## gpm6ab (Glycoprotein M6Ab), Danio rerio

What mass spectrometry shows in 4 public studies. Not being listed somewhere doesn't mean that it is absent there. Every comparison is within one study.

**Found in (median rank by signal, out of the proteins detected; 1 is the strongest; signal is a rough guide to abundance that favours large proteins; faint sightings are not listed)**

* telencephalon; no. 17 of 700 (1 study)
* tectum and habenula; no. 38 of 720 (1 study)
* medulla oblongata; no. 61 of 580 (1 study)
* larva; no. 460 of 1300 (1 study)
* eye; no. 940 of 2700 (1 study)

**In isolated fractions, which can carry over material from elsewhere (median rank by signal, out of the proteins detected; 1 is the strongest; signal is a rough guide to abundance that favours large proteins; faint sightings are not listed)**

* brain, myelin; no. 58 of 480 (1 study)